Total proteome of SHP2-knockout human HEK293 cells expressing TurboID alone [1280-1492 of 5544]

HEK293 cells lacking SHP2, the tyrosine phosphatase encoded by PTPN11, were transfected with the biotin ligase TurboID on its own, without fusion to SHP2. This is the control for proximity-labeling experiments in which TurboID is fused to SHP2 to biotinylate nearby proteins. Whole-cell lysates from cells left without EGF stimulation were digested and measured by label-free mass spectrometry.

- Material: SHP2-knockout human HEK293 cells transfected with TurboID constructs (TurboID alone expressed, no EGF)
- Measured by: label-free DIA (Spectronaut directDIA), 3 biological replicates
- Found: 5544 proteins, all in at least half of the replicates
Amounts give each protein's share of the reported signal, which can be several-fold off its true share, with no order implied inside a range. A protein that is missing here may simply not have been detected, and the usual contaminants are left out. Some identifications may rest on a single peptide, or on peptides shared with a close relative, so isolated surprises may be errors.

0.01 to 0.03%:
Iron-sulfur clusters transporter ABCB7, mitochondrial (ABCB7); Golgi resident protein GCP60 (ACBD3); Fatty acid CoA ligase Acsl3 (ACSL3); Beta-centractin (ACTR1B); Gamma-adducin (ADD3); Adenosylhomocysteinase 3 (AHCYL2); Adenylate kinase isoenzyme 1 (AK1); Delta-1-pyrroline-5-carboxylate dehydrogenase, mitochondrial (ALDH4A1); Fructose-bisphosphate aldolase C (ALDOC).
AP-2 complex subunit alpha-1 (AP2A1); AP-3 complex subunit beta-1 (AP3B1); AT-rich interactive domain-containing protein 2 (ARID2); PRA1 family protein 3 (ARL6IP5); Galactosylgalactosylxylosylprotein 3-beta-glucuronosyltransferase 3 (B3GAT3); BRISC and BRCA1-A complex member 1 (BABAM1); BAG family molecular chaperone regulator 2 (BAG2); Calumenin (CALU); Calcium/calmodulin-dependent protein kinase type II subunit delta (CAMK2D).
Histone-arginine methyltransferase CARM1 (CARM1); Coiled-coil domain-containing protein 124 (CCDC124); CD2 antigen cytoplasmic tail-binding protein 2 (CD2BP2); CD81 antigen (CD81); CUGBP Elav-like family member 1 (CELF1); Cytoskeleton-associated protein 2 (CKAP2); Mitochondrial disaggregase (CLPB); N-acylneuraminate cytidylyltransferase (CMAS); Cytosolic non-specific dipeptidase (CNDP2).
COP9 signalosome complex subunit 6 (COPS6); Atypical kinase COQ8A, mitochondrial (COQ8A); Coronin-7 (CORO7); Oxygen-dependent coproporphyrinogen-III oxidase, mitochondrial (CPOX); Cleavage stimulation factor subunit 3 (CSTF3); Cathepsin Z (CTSZ); Cullin-1 (CUL1); Cullin-2 (CUL2); CYFIP-related Rac1 interactor B (CYRIB).
Dynactin subunit 2 (DCTN2); L-xylulose reductase (DCXR); N(G),N(G)-dimethylarginine dimethylaminohydrolase 1 (DDAH1); ATP-dependent RNA helicase DDX54 (DDX54); Density-regulated protein (DENR); Exosome complex exonuclease RRP44 (DIS3); DnaJ homolog subfamily A member 2 (DNAJA2); DnaJ homolog subfamily C member 7 (DNAJC7); DNA (cytosine-5)-methyltransferase 1 (DNMT1).
Dolichol-phosphate mannosyltransferase subunit 1 (DPM1); Dihydropyrimidinase-related protein 3 (DPYSL3); Enoyl-CoA delta isomerase 2 (ECI2); EH domain-containing protein 1 (EHD1); Elongator complex protein 1 (ELP1); ER membrane protein complex subunit 2 (EMC2); Protein enabled homolog (ENAH); Alpha-endosulfine (ENSA); Erlin-1 (ERLIN1).
Eukaryotic peptide chain release factor subunit 1 (ETF1); Exosome complex component RRP41 (EXOSC4); Oxaloacetate tautomerase FAHD2A, mitochondrial (FAHD2A); Protein FAM50A (FAM50A); Ferrochelatase, mitochondrial (FECH); Peptidyl-prolyl cis-trans isomerase FKBP1A (FKBP1A); Peptidyl-prolyl cis-trans isomerase FKBP2 (FKBP2); Galactokinase (GALK1); Growth hormone-inducible transmembrane protein (GHITM).
PDZ domain-containing protein GIPC1 (GIPC1); Cytokine-like nuclear factor N-PAC (GLYR1); Guanine nucleotide-binding protein G(s) subunit alpha isoforms short (GNAS); Nucleolar GTP-binding protein 2 (GNL2); Growth factor receptor-bound protein 2 (GRB2); General transcription factor IIF subunit 1 (GTF2F1); General transcription factor 3C polypeptide 5 (GTF3C5); Histone acetyltransferase type B catalytic subunit (HAT1); \HCG1984214, isoform CRA_a\ (hCG_1984214).
Hepatoma-derived growth factor-related protein 2 (HDGFL2); Haloacid dehalogenase-like hydrolase domain-containing protein 3 (HDHD3); Beta-hexosaminidase subunit alpha (HEXA); 3-hydroxyisobutyryl-CoA hydrolase, mitochondrial (HIBCH); Heterogeneous nuclear ribonucleoprotein H3 (HNRNPH3); Inactive hydroxysteroid dehydrogenase-like protein 1 (HSDL1); Heat shock 70 kDa protein 4L (HSPA4L); Cation-independent mannose-6-phosphate receptor (IGF2R); Inhibitor of nuclear factor kappa-B kinase-interacting protein (IKBIP).
Integrin-linked kinase-associated serine/threonine phosphatase 2C (ILKAP); Kynurenine--oxoglutarate transaminase 3 (KYAT3); La-related protein 7 (LARP7); Ribosomal biogenesis protein LAS1L (LAS1L); Lethal(2) giant larvae protein homolog 1 (LLGL1); Acyl-protein thioesterase 1 (LYPLA1); Amine oxidase [flavin-containing] A (MAOA); Dual specificity mitogen-activated protein kinase kinase 1 (MAP2K1); Methionine adenosyltransferase 2 subunit beta (MAT2B).
Mitochondrial antiviral-signaling protein (MAVS); Malignant T-cell-amplified sequence 1 (MCTS1); Microsomal glutathione S-transferase 2 (MGST2); ER membrane protein complex subunit 5 (MMGT1); Methylmalonyl-CoA mutase, mitochondrial (MMUT); 3-mercaptopyruvate sulfurtransferase (MPST); Double-strand break repair protein MRE11 (MRE11); Large ribosomal subunit protein uL10m (MRPL10); Large ribosomal subunit protein uL22m (MRPL22).
Large ribosomal subunit protein bL28m (MRPL28); Large ribosomal subunit protein mL40 (MRPL40); Large ribosomal subunit protein mL49 (MRPL49); Small ribosomal subunit protein uS10m (MRPS10); Large ribosomal subunit protein mL66 (MRPS18A); Small ribosomal subunit protein uS2m (MRPS2); Small ribosomal subunit protein mS23 (MRPS23); Small ribosomal subunit protein mS35 (MRPS35); Ribosome-recycling factor, mitochondrial (MRRF).
Cytochrome c oxidase subunit 3 (MT-CO3); Bifunctional methylenetetrahydrofolate dehydrogenase/cyclohydrolase, mitochondrial (MTHFD2); Exosome RNA helicase MTR4 (MTREX); N-alpha-acetyltransferase 15, NatA auxiliary subunit (NAA15); N-alpha-acetyltransferase 50 (NAA50); NAD kinase 2, mitochondrial (NADK2); RNA cytidine acetyltransferase (NAT10); Nck-associated protein 1 (NCKAP1); NADH dehydrogenase [ubiquinone] 1 alpha subcomplex subunit 13 (NDUFA13).
NADH dehydrogenase [ubiquinone] 1 alpha subcomplex subunit 9, mitochondrial (NDUFA9); NADH dehydrogenase [ubiquinone] 1 alpha subcomplex assembly factor 3 (NDUFAF3); Nestin (NES); Omega-amidase NIT2 (NIT2); Nucleoside diphosphate kinase, mitochondrial (NME4); Nuclear protein localization protein 4 homolog (NPLOC4); Sterol-4-alpha-carboxylate 3-dehydrogenase, decarboxylating (NSDHL); RNA cytosine C(5)-methyltransferase NSUN2 (NSUN2); Acyl-coenzyme A diphosphatase NUDT19 (NUDT19).
2-oxoglutarate dehydrogenase complex component E1 (OGDH); Prolyl 3-hydroxylase 1 (P3H1); Protein kinase C and casein kinase substrate in neurons protein 3 (PACSIN3); Serine/threonine-protein kinase PAK 2 (PAK2); Programmed cell death protein 4 (PDCD4); Pyruvate dehydrogenase protein X component, mitochondrial (PDHX); Peflin (PEF1); Proline-, glutamic acid- and leucine-rich protein 1 (PELP1); Pescadillo homolog (PES1).
Prefoldin subunit 6 (PFDN6); Procollagen-lysine,2-oxoglutarate 5-dioxygenase 1 (PLOD1); Pyridoxine-5'-phosphate oxidase (PNPO); GDP-fucose protein O-fucosyltransferase 1 (POFUT1); Protein phosphatase 1 regulatory subunit 7 (PPP1R7); cAMP-dependent protein kinase type I-alpha regulatory subunit (PRKAR1A); U4/U6 small nuclear ribonucleoprotein Prp31 (PRPF31); Proteasome activator complex subunit 2 (PSME2); Prostaglandin E synthase 2 (PTGES2).
Tyrosine-protein phosphatase non-receptor type 1 (PTPN1); Pyrroline-5-carboxylate reductase 1, mitochondrial (PYCR1); Ras-related protein Rab-8B (RAB8B); RNA-binding protein 10 (RBM10); RNA-binding protein 15 (RBM15); RNA-binding protein 26 (RBM26); ATP-dependent DNA helicase Q1 (RECQL); Regulator of microtubule dynamics protein 1 (RMDN1); E3 ubiquitin-protein ligase BRE1B (RNF40).
RNA-binding protein RO60 (RO60); Ras-related protein R-Ras2 (RRAS2); Protein S100-A10 (S100A10); Deoxynucleoside triphosphate triphosphohydrolase SAMHD1 (SAMHD1); Small COPII coat GTPase SAR1A (SAR1A); U4/U6.U5 tri-snRNP-associated protein 1 (SART1); Ribosome maturation protein SBDS (SBDS); Secretory carrier-associated membrane protein 1 (SCAMP1); Protein SCO1 homolog, mitochondrial (SCO1).
Protein SCO2 homolog, mitochondrial (SCO2); Stromal cell-derived factor 2-like protein 1 (SDF2L1); Protein transport protein Sec23A (SEC23A); SEC23-interacting protein (SEC23IP); Leukocyte elastase inhibitor (SERPINB1); Neutral amino acid transporter B(0) (SLC1A5); SWI/SNF complex subunit SMARCC1 (SMARCC1); SWI/SNF-related matrix-associated actin-dependent regulator of chromatin subfamily D member 1 (SMARCD1); Putative small nuclear ribonucleoprotein G-like protein 15 (SNRPGP15/SNRPG).
Sorting nexin-3 (SNX3); Signal peptidase complex subunit 1 (SPCS1); FACT complex subunit SSRP1 (SSRP1); Double-stranded RNA-binding protein Staufen homolog 1 (STAU1); Dolichyl-diphosphooligosaccharide--protein glycosyltransferase subunit STT3B (STT3B); Protein SGT1 homolog (SUGT1); Sulfotransferase 1A3 (SULT1A3/SULT1A4); Small ubiquitin-related modifier 1 (SUMO1); Transcription elongation factor SPT5 (SUPT5H).
Transcription elongation factor SPT6 (SUPT6H); Surfeit locus protein 1 (SURF1); Surfeit locus protein 6 (SURF6); TBC1 domain family member 15 (TBC1D15); Transcription elongation regulator 1 (TCERG1); Ribosome quality control complex subunit TCF25 (TCF25); Mitochondrial import inner membrane translocase subunit Tim17-B (TIMM17B); Mitochondrial import inner membrane translocase subunit Tim23 (TIMM23); Transducin-like enhancer protein 3 (TLE3).
Transmembrane 9 superfamily member 3 (TM9SF3); Transmembrane 9 superfamily member 4 (TM9SF4); Calcium load-activated calcium channel (TMCO1); Transmembrane protein 205 (TMEM205); Transmembrane protein 65 (TMEM65); Mitochondrial import receptor subunit TOM34 (TOMM34); Mitochondrial import receptor subunit TOM7 homolog (TOMM7); Cellular tumor antigen p53 (TP53); tRNA (guanine(27)-N(2))-dimethyltransferase (TRMT1L).
Translin-associated protein X (TSNAX); Ubiquitin-conjugating enzyme E2 D3 (UBE2D3/UBE2D2); UBX domain-containing protein 1 (UBXN1); UDP-glucose 6-dehydrogenase (UGDH); Cytochrome b-c1 complex subunit 8 (UQCRQ); Ubiquitin carboxyl-terminal hydrolase 5 (USP5); Ubiquitin carboxyl-terminal hydrolase 9X (USP9X); Vesicle-associated membrane protein 2 (VAMP2); Vacuolar protein sorting-associated protein 29 (VPS29).
Vacuolar protein sorting-associated protein VTA1 homolog (VTA1); WW domain-binding protein 11 (WBP11); WD repeat-containing protein 18 (WDR18); Exportin-7 (XPO7); Tyrosine--tRNA ligase, mitochondrial (YARS2); Zinc finger CCCH domain-containing protein 15 (ZC3H15).